# Saccharomyces cerevisiae ADE3 (C-1-tetrahydrofolate synthase, cytoplasmic) [P07245]

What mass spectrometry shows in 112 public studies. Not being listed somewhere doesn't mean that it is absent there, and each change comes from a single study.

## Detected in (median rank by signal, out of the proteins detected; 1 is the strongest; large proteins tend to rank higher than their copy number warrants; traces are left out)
  cultured cells; rank 180 of 2700 (96 studies, middle half 120 to 290)
  meiotic cells; rank 290 of 2600 (1 study)
  colonies; rank 320 of 2500 (1 study)
  yeast bread (Triticum aestivum with Saccharomyces cerevisiae); rank 920 of 1400 (1 study)

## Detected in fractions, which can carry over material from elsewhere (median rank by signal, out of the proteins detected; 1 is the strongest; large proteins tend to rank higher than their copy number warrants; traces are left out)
  cultured cells, crude membranes; rank 16 of 3500 (1 study)
  cultured cells, heavy polysome fraction F5; rank 31 of 680 (1 study)
  cultured cells, polysome fraction F4; rank 35 of 810 (1 study)
  cultured cells, polysome fraction F3; rank 38 of 840 (1 study)
  cultured cells, polysome fraction F2 (disomes); rank 41 of 920 (1 study)
  cultured cells, monosome fraction F1; rank 55 of 1000 (1 study)
  cultured cells, 78,000 g pellet; rank 150 of 2800 (1 study)
  cultured cells, insoluble fraction; rank 160 of 3000 (2 studies, 120 to 190)
  cultured cells, soluble fraction; rank 170 of 2200 (4 studies, 120 to 230)
  cultured cells, size-exclusion fraction 6 (high molecular weight); rank 93 of 580 (1 study)
  cultured cells, size-exclusion fraction 5 (high molecular weight); rank 98 of 610 (1 study)
  cultured cells, 24,000 g pellet; rank 270 of 3400 (1 study)
  cultured cells, nucleus; rank 280 of 3400 (1 study)
  cultured cells, vacuoles; rank 170 of 1200 (3 studies, 140 to 430)
  cultured cells, cytosol; rank 360 of 2600 (1 study)
  cultured cells, chromatin; rank 480 of 4300 (2 studies, 430 to 530)
  cultured cells, mitochondria; rank 460 of 3500 (2 studies, 440 to 480)
  cultured cells, 12,000 g pellet; rank 480 of 3600 (1 study)
  cultured cells, 1,000 g pellet; rank 690 of 3900 (1 study)
  cultured cells, ribosomes; rank 510 of 1900 (1 study)
  cultured cells, 6,000 g pellet; rank 820 of 4000 (1 study)
  cultured cells, 3,000 g pellet; rank 820 of 3900 (1 study)

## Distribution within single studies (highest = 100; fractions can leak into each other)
  fractions of cultured cells: crude membranes 100, whole 49, ER membranes, Rtn1 immunoisolation 25, carbonate-washed membranes 15
  fractions of cultured cells: 100 kDa filter retentate 100, 50 kDa filter retentate 21, 30 kDa filter retentate 5
  fractions of cultured cells: 78,000 g pellet 100, 24,000 g pellet 36, cytosol 28, 12,000 g pellet 19, down to 6,000 g pellet 13

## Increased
  Saccharomyces cerevisiae chemostat cultures at dilution rate 0.2 per hour | nitrogen limitation (C/N 30) vs carbon limitation | 1.5× (n=2)
  Saccharomyces cerevisiae chemostat cultures at dilution rate 0.2 per hour | nitrogen limitation (C/N 50) vs carbon limitation | 1.8× (n=2)
  Saccharomyces cerevisiae chemostat cultures at dilution rate 0.2 per hour | nitrogen limitation (C/N 115) vs carbon limitation | 2.1× (n=2)
  ymr1∆ inp53∆ mutant Saccharomyces cerevisiae cells | tryptophan-lacking vs tryptophan-containing medium, both in hydroxyurea | 1.5× (n=3)
  sucrose gradient fractions of formaldehyde-crosslinked cytoplasmic extracts from Saccharomyces cerevisiae BY4741 cells | 0.45 mM H2O2 (15 min) vs untreated, monosome fraction | 4.3× (n=4)
  sucrose gradient fractions of formaldehyde-crosslinked cytoplasmic extracts from Saccharomyces cerevisiae BY4741 cells | 10 mM 3-AT (15 min) vs untreated, monosome fraction | 4.1× (n=4)
  clarified lysate of Saccharomyces cerevisiae BY4742 cells from log-phase culture | desiccated and rehydrated soluble fraction vs total lysate | 1.7× (n=3)

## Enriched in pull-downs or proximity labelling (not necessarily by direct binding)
  anti-HA pull-downs from Saccharomyces cerevisiae cell lysates | HA-PUB1 mutant N pull-down vs background control pull-down | 2.6× (n=5)

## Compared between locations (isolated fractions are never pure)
  high-speed sedimentation fractions of cross-linked lysate of Saccharomyces cerevisiae cells expressing Myc-tagged Tpk3 | pellet vs supernatant fraction, unstressed | 3.8× lower (n=3)
  Saccharomyces cerevisiae cells expressing Elo3 bait grown in SCD complete medium | Elo3-isolated ER membranes vs whole cell lysate | 5.1× lower (n=3)
  Saccharomyces cerevisiae cells expressing Rtn1 bait grown in SCD complete medium | Rtn1-isolated ER membranes vs whole cell lysate | 4.2× lower (n=3)

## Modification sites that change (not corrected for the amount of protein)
  S322 phosphorylation (P07245): Saccharomyces cerevisiae BY4741 cells | starvation vs exponential growth | 2.5× higher (n=2)